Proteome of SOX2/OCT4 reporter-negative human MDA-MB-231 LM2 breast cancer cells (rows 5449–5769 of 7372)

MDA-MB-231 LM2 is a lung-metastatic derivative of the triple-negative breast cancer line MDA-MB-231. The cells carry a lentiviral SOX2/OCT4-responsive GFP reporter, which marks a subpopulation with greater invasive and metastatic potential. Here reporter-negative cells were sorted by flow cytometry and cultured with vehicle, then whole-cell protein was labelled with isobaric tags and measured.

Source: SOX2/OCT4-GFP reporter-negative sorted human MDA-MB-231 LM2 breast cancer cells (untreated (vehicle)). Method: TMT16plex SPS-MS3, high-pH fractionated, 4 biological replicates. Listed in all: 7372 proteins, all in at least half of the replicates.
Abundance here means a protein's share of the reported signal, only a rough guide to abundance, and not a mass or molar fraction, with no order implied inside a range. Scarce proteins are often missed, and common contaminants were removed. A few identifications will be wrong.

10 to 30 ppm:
gene_name	description
A0A384NY64	Epididymis secretory sperm binding protein
ABCD1	ATP-binding cassette sub-family D member 1
ACAD11	Acyl-CoA dehydrogenase family member 11
ACAD8	Isobutyryl-CoA dehydrogenase, mitochondrial
ACAP3	Arf-GAP with coiled-coil, ANK repeat and PH domain-containing protein 3
ACSF3	Acyl-CoA synthetase family member 3, mitochondrial
ACTR1B	Beta-centractin
ACYP2	Acylphosphatase-2
ADAT2	tRNA-specific adenosine deaminase 2
ADGRF5	Adhesion G protein-coupled receptor F5
ADH5P4	S-(hydroxymethyl)glutathione dehydrogenase
ADPRM	Manganese-dependent ADP-ribose/CDP-alcohol diphosphatase
AGPAT1	1-acyl-sn-glycerol-3-phosphate acyltransferase
AHCYL1	Adenosylhomocysteinase
ALG12	Mannosyltransferase
AMDHD1	Probable imidazolonepropionase
AMZ2	Archaemetzincin-2
ANAPC10	Anaphase-promoting complex subunit 10
ANAPC16	Chromosome 10 open reading frame 104, isoform CRA_a
ANGEL2	Protein angel homolog 2
ANK1	Ankyrin-1
AP5B1	AP-5 complex subunit beta-1
APEX2	DNA-(apurinic or apyrimidinic site) lyase
ARFGEF3	Brefeldin A-inhibited guanine nucleotide-exchange protein 3
ARHGAP11A	Rho GTPase-activating protein 11A
ARHGAP22	Rho GTPase-activating protein 22
ARL15	ADP-ribosylation factor-like protein 15
ARL6IP5	PRA1 family protein
ARRB1	Beta-arrestin-1
ASB1	Ankyrin repeat and SOCS box protein 1
ATAD3B	ATPase family AAA domain-containing protein 3B
ATOX1	Copper transport protein ATOX1
ATP13A2	Polyamine-transporting ATPase 13A2
ATP5PO	ATP synthase peripheral stalk subunit OSCP, mitochondrial
BANF1	Barrier to autointegration factor 1, isoform CRA_a
BICD1	Protein bicaudal D homolog 1
BLOC1S2	Biogenesis of lysosome-related organelles complex 1 subunit 2
BLTP3A	Bridge-like lipid transfer protein family member 3A
BRPF1	Peregrin
BUD23	18S rRNA (guanine-N(7))-methyltransferase
C1GALT1C1	C1GALT1-specific chaperone 1
C2orf16	SPATA31 subfamily H member 1
C2orf76	UPF0538 protein C2orf76
CALM2	Calmodulin-2
CAPN5	cDNA FLJ46245 fis, clone TESTI4020596, highly similar to Homo sapiens calpain 5 (CAPN5)
CARD19	Caspase recruitment domain-containing protein 19
CC2D2A	Coiled-coil and C2 domain-containing protein 2A
CCBL1	Cysteine conjugate-beta lyase cytoplasmic (Glutamine transaminase K, kyneurenine aminotransferase), isoform CRA_a
CCDC174	Coiled-coil domain-containing protein 174
CCDC51	Mitochondrial potassium channel
CCDC77	Coiled-coil domain-containing protein 77
CD82	Tetraspanin
CDC42EP4	Cdc42 effector protein 4
CDK2AP1	Cyclin-dependent kinase 2-associated protein 1
CDKN1C	Cyclin-dependent kinase inhibitor 1C
CELF2	cDNA FLJ50653, highly similar to Rattus norvegicus CUG triplet repeat, RNA binding protein 2 (Cugbp2), mRNA
CEP164	Centrosomal protein of 164 kDa
CEP89	Centrosomal protein of 89 kDa
CHEK2	Serine/threonine-protein kinase Chk2
CHMP6	Charged multivesicular body protein 6
CMC1	COX assembly mitochondrial protein homolog
CMC2	COX assembly mitochondrial protein 2 homolog
COL12A1	Collagen alpha-1(XII) chain
COQ5	2-methoxy-6-polyprenyl-1,4-benzoquinol methylase, mitochondrial
COQ7	5-demethoxyubiquinone hydroxylase, mitochondrial
CORO2A	Coronin-2A
CPEB4	Cytoplasmic polyadenylation element-binding protein 4
CPVL	Probable serine carboxypeptidase CPVL
CSF3	Granulocyte-colony stimulating factor
CTDSPL	CTD small phosphatase-like protein
CUTC	Copper homeostasis protein cutC homolog
CYBC1	Cytochrome b-245 chaperone 1
DCAF11	DDB1- and CUL4-associated factor 11
DCAF12	DDB1- and CUL4-associated factor 12
DCAF16	DDB1- and CUL4-associated factor 16
DDRGK1	DDRGK domain-containing protein 1
DERL1	Derlin
DKK1	Dickkopf-like protein 1
DLST	Dihydrolipoyllysine-residue succinyltransferase component of 2-oxoglutarate dehydrogenase complex, mitochondrial
DMD	Dystrophin
DMXL1	DmX-like protein 1
DNAJA3	cDNA FLJ10471 fis, clone NT2RP2000045, highly similar to DnaJ homolog subfamily A member 3, mitochondrial
DNAJB2	DnaJ homolog subfamily B member 2
DNASE2	Deoxyribonuclease II
DPCD	Protein DPCD
DUSP6	Dual specificity protein phosphatase
DVL1	Segment polarity protein dishevelled homolog DVL-1
E2F3	Transcription factor E2F3
EIF5A2	Eukaryotic translation initiation factor 5A-2
ELF1	ETS-related transcription factor Elf-1
ERGIC2	Cd002 protein
EXOSC5	Exosome complex component RRP46
FANCA	Fanconi anemia group A protein
FARS2	Phenylalanine--tRNA ligase, mitochondrial
FAT4	Protocadherin Fat 4
FBXO21	F-box protein 21, isoform CRA_c
FBXO42	F-box protein 42, isoform CRA_a
FBXW5	F-box/WD repeat-containing protein 5
FEM1B	Protein fem-1 homolog B
FHIT	Bis(5'-adenosyl)-triphosphatase
FIRRM	FIGNL1-interacting regulator of recombination and mitosis
FLRT2	cDNA FLJ32087 fis, clone OCBBF2000467, highly similar to Leucine-rich repeat transmembrane protein FLRT2
FNIP1	Folliculin-interacting protein 1
FOXJ3	Forkhead box protein J3
FOXP4	Forkhead box protein P4
FPGS	Folylpolyglutamate synthase, mitochondrial
FURIN	Furin (Paired basic amino acid cleaving enzyme), isoform CRA_a
FZD1	cDNA, FLJ95923, highly similar to Homo sapiens frizzled homolog 1 (Drosophila) (FZD1), mRNA
FZD2	FZD2 protein
GAA	Glucosidase, alpha acid (Pompe disease, glycogen storage disease type II), isoform CRA_a
GAMT	Guanidinoacetate N-methyltransferase
GDPGP1	HCG1991723, isoform CRA_a
GID8	Glucose-induced degradation protein 8 homolog
GMFG	Glia maturation factor gamma
GNAI1	Guanine nucleotide-binding protein G(i) subunit alpha-1
GNPTG	GNPTG protein
GON4L	GON-4-like protein
GPATCH2	G patch domain-containing protein 2
GPBP1L1	Vasculin-like protein 1
GPSM1	G-protein-signaling modulator 1
GTSE1	G2 and S phase-expressed protein 1
HAX1	HCLS1-associated protein X-1
HDAC8	Histone deacetylase 8
HDHD5	Haloacid dehalogenase-like hydrolase domain-containing 5
HGFAC	Hepatocyte growth factor activator
HMGCL	Hydroxymethylglutaryl-CoA lyase, mitochondrial
HMOX1	Heme oxygenase 1
HPS5	BLOC-2 complex member HPS5
HSF2	Heat shock factor protein 2
HSPA12A	Heat shock 70 kDa protein 12A
IFIT2	Interferon-induced protein with tetratricopeptide repeats 2
IFNAR1	Interferon alpha/beta receptor 1
IFNGR1	cDNA, FLJ93067, highly similar to Homo sapiens interferon gamma receptor 1 (IFNGR1), mRNA
IL27RA	Interleukin-27 receptor subunit alpha
ING3	Inhibitor of growth protein 3
IRAK4	cDNA, FLJ95044, highly similar to Homo sapiens interleukin-1 receptor-associated kinase 4 (IRAK4), mRNA
IRF2	Interferon regulatory factor 2
ISCA1	Iron-sulfur cluster assembly 1 homolog, mitochondrial
ITGB3	Integrin beta-3
JTB	Protein JTB
KBTBD6	Kelch repeat and BTB domain-containing protein 6
KIAA0586	
KIF24	Kinesin-like protein KIF24
KMT5A	N-lysine methyltransferase KMT5A
LAGE3	EKC/KEOPS complex subunit LAGE3
LCMT2	tRNA wybutosine-synthesizing protein 4
LDB1	LIM domain-binding protein 1
LGALS7	Galectin-7
LGR4	Leucine-rich repeat-containing G-protein coupled receptor 4
LMBRD1	Lysosomal cobalamin transport escort protein LMBD1
LPCAT3	Lysophospholipid acyltransferase 5
LRIG2	Leucine-rich repeats and immunoglobulin-like domains protein 2
LSM1	U6 snRNA-associated Sm-like protein LSm1
LSM7	U6 snRNA-associated Sm-like protein LSm7
LSMD1	N-alpha-acetyltransferase 38, NatC auxiliary subunit
MAGEC1	Melanoma-associated antigen C1
MANEA	Glycoprotein endo-alpha-1,2-mannosidase
MAP3K1	Mitogen-activated protein kinase kinase kinase 1
MARCHF6	E3 ubiquitin-protein ligase MARCHF6
MED13	Mediator of RNA polymerase II transcription subunit 13
MED18	Mediator of RNA polymerase II transcription subunit 18
MED25	Mediator of RNA polymerase II transcription subunit 25
MED31	Mediator of RNA polymerase II transcription subunit 31
MED8	Mediator of RNA polymerase II transcription subunit 8
MEX3D	RNA-binding protein MEX3D
MFSD5	Molybdate-anion transporter
MGRN1	E3 ubiquitin-protein ligase MGRN1
MMAB	cDNA, FLJ92974, highly similar to Homo sapiens methylmalonic aciduria (cobalamin deficiency) type B(MMAB), mRNA
MNAT1	CDK-activating kinase assembly factor MAT1
MND1	Meiotic nuclear division protein 1 homolog
MRPL15	39S ribosomal protein L15, mitochondrial
MRPL2	Large ribosomal subunit protein uL2m
MRPL24	Large ribosomal subunit protein uL24m
MRPL34	Large ribosomal subunit protein bL34m
MRPL35	39S ribosomal protein L35, mitochondrial
MRPS17	HCG1984214, isoform CRA_a
MT1X	Metallothionein
MTHFSD	Methenyltetrahydrofolate synthase domain-containing protein
MTM1	Myotubularin 1, isoform CRA_a
MTMR14	Phosphatidylinositol-3,5-bisphosphate 3-phosphatase MTMR14
MTPN	Myotrophin
MXRA7	Matrix-remodeling-associated protein 7
NADK	cDNA FLJ77769, highly similar to Homo sapiens NAD kinase, mRNA
NADK2	NAD kinase 2, mitochondrial
NARG2	NMDA receptor regulated 2, isoform CRA_b
NCOA6	Nuclear receptor coactivator 6
NCS1	Neuronal calcium sensor 1
NDUFA7	NDUFA7 protein
NDUFS6	NADH dehydrogenase [ubiquinone] iron-sulfur protein 6, mitochondrial
NKIRAS2	NF-kappa-B inhibitor-interacting Ras-like protein 2
NPM3	Nucleoplasmin-3
NR2C2AP	Nuclear receptor 2C2-associated protein
NUDCD2	NudC domain-containing protein 2
OCC1	Overexpressed in colon carcinoma 1 protein
OTUD3	OTU domain-containing protein 3
OVCA2	Esterase OVCA2
OXSM	3-oxoacyl-[acyl-carrier-protein] synthase, mitochondrial
PAFAH2	Platelet-activating factor acetylhydrolase 2, cytoplasmic
PAPOLG	Poly(A) polymerase gamma
PARP10	
PCGF2	Polycomb group ring finger 2, isoform CRA_b
PDSS1	All trans-polyprenyl-diphosphate synthase PDSS1
PFDN4	Prefoldin subunit 4
PHF20	PHD finger protein 20
PITPNM1	Membrane-associated phosphatidylinositol transfer protein 1
PKMYT1	Membrane-associated tyrosine- and threonine-specific cdc2-inhibitory kinase
PKNOX1	PKNOX1 protein
PMF1	Polyamine-modulated factor 1
POLR3D	DNA-directed RNA polymerase III subunit RPC4
POM121C	Nuclear envelope pore membrane protein POM 121C
POMGNT1	cDNA FLJ55434, highly similar to Protein O-linked-mannosebeta-1,2-N-acetylglucosaminyltransferase 1
PPIL1	Peptidyl-prolyl cis-trans isomerase-like 1
PPP1CC	Serine/threonine-protein phosphatase PP1-gamma catalytic subunit
PPP1R11	E3 ubiquitin-protein ligase PPP1R11
PPP1R3D	Protein phosphatase 1 regulatory subunit
PPP3CB	Serine/threonine-protein phosphatase 2B catalytic subunit beta isoform
PRELID3B	PRELI domain containing protein 3B
PSEN1	Presenilin
PTDSS2	Phosphatidylserine synthase 2, isoform CRA_a
PTPRA	Receptor-type tyrosine-protein phosphatase alpha
PTTG1IP	Pituitary tumor-transforming gene 1 protein-interacting protein
RAD54B	DNA repair and recombination protein RAD54B
RAMAC	RNA guanine-N7 methyltransferase activating subunit
RAVER2	Ribonucleoprotein PTB-binding 2
RFXAP	Regulatory factor X-associated protein
RHOB	Rho-related GTP-binding protein RhoB
RLF	Zinc finger protein Rlf
RLIG1	RNA ligase 1
RNF114	E3 ubiquitin-protein ligase RNF114
RNF4	E3 ubiquitin-protein ligase RNF4
RPL26	Large ribosomal subunit protein uL24
RPP21	
RPS28	Small ribosomal subunit protein eS28
RRAD	GTP-binding protein RAD
RSL24D1	Probable ribosome biogenesis protein RLP24
RTN4IP1	NAD(P)H oxidoreductase RTN4IP1, mitochondrial
RWDD2B	RWD domain-containing protein 2B
S100A6	Protein S100-A6
SAA1	Serum amyloid A-1 protein
SCHIP1	cDNA, FLJ95509, highly similar to Homo sapiens schwannomin interacting protein 1 (SCHIP1), mRNA
SCYL3	Protein-associating with the carboxyl-terminal domain of ezrin
SDR39U1	Epimerase family protein SDR39U1
SELENOO	Protein adenylyltransferase SelO, mitochondrial
SERINC1	Serine incorporator 1
SETMAR	cDNA FLJ54643, highly similar to Homo sapiens SET domain and mariner transposase fusion gene (SETMAR), mRNA
SF3B5	Splicing factor 3B subunit 5
SFT2D3	Vesicle transport protein SFT2C
SHROOM1	Protein Shroom1
SKI	Ski oncogene
SLC11A2	Natural resistance-associated macrophage protein 2
SLC30A9	cDNA, FLJ93277, highly similar to Homo sapiens solute carrier family 30 (zinc transporter), member 9(SLC30A9), mRNA
SLC36A1	Proton-coupled amino acid transporter 1
SLC41A1	Solute carrier family 41 member 1
SLC9A6	Sodium/hydrogen exchanger 6
SMAD3	Mothers against decapentaplegic homolog 3
SNRPB2	Small nuclear ribonucleoprotein polypeptide B''
SNRPG	Small nuclear ribonucleoprotein G
SP110	Sp110 nuclear body protein
SPANXD	SPANX-D
SPC24	Kinetochore protein Spc24
SPOUT1	28S rRNA (uridine-N(3))-methyltransferase
SPRYD7	Chromosome 13 open reading frame 1, isoform CRA_a
SSNA1	Sjogren's syndrome nuclear autoantigen 1, isoform CRA_a
ST3GAL4	CMP-N-acetylneuraminate-beta-galactosamide-alpha-2,3-sialyltransferase 4
STC1	Stanniocalcin-1
SUMF1	Formylglycine-generating enzyme
SYNGR2	Synaptogyrin
SYNPO	SYNPO protein
SYT-SSX1	Fusion protein SYT-SSX1
SZRD1	SUZ RNA-binding domain-containing
TAB2	TGF-beta-activated kinase 1 and MAP3K7-binding protein 2
TACO1	Translational activator of cytochrome c oxidase 1
TADA3	Transcriptional adapter 3
TAF6L	TAF6-like RNA polymerase II, p300/CBP-associated factor (PCAF)-associated factor, 65kDa, isoform CRA_a
TAMM41	Phosphatidate cytidylyltransferase, mitochondrial
TBC1D25	TBC1 domain family, member 25
TBP	cDNA FLJ51920, highly similar to TATA-box-binding protein
TCF7L2	Transcription factor 7 like 2 isoform E4
TEP1	Telomerase protein component 1
TFDP1	Transcription factor
TFPI	Tissue factor pathway inhibitor
TIMM17A	Mitochondrial import inner membrane translocase subunit Tim17-A
TIMMDC1	Complex I assembly factor TIMMDC1, mitochondrial
TLE5	TLE family member 5
TMCO6	Transmembrane and coiled-coil domain-containing protein 6
TMED8	Protein TMED8
TMEM33	
TOR3A	Epididymis secretory sperm binding protein
TPST1	Protein-tyrosine sulfotransferase
TRIM8	E3 ubiquitin-protein ligase TRIM8
TRMT11	tRNA (guanine(10)-N(2))-methyltransferase TRMT11
TRNAU1AP	tRNA selenocysteine 1-associated protein 1
TRPC4AP	Short transient receptor potential channel 4-associated protein
TTYH3	Protein tweety homolog 3
TUBE1	Tubulin epsilon chain
TUFT1	cDNA FLJ58031, highly similar to Tuftelin
TXN2	Thioredoxin, mitochondrial
TYMP	Thymidine phosphorylase
UBE2F	NEDD8-conjugating enzyme UBE2F
UBE2L6	Ubiquitin/ISG15-conjugating enzyme E2 L6
UBE3B	Ubiquitin protein ligase E3B
UBL5	Testicular tissue protein Li 217
UCK1	Uridine-cytidine kinase 1
UFC1	Ubiquitin-fold modifier-conjugating enzyme 1
ULBP2	UL16-binding protein 2
USP33	Ubiquitin carboxyl-terminal hydrolase 33
USP46	Ubiquitin carboxyl-terminal hydrolase 46
UXT	Protein UXT
VPS37C	cDNA FLJ61465, highly similar to Homo sapiens vacuolar protein sorting 37C (VPS37C), mRNA
VPS72	Vacuolar protein sorting-associated protein 72 homolog
WDR19	WD repeat-containing protein 19
WIPF2	WAS/WASL-interacting protein family member 2
WIPI1	cDNA FLJ57645, highly similar to WD repeat domain phosphoinositide-interacting protein 1
WRAP73	WD repeat-containing protein WRAP73
YAE1D1	cDNA, FLJ95848
ZBTB14	cDNA, FLJ93740, highly similar to Homo sapiens zinc finger protein 161 homolog (mouse) (ZFP161), mRNA
ZBTB21	Zinc finger and BTB domain-containing protein 21
ZCCHC7	Zinc finger, CCHC domain containing 7, isoform CRA_b
ZNF24	Zinc finger protein 24 (KOX 17), isoform CRA_b
ZNF428	Zinc finger protein 428
ZNF654	Zinc finger protein 654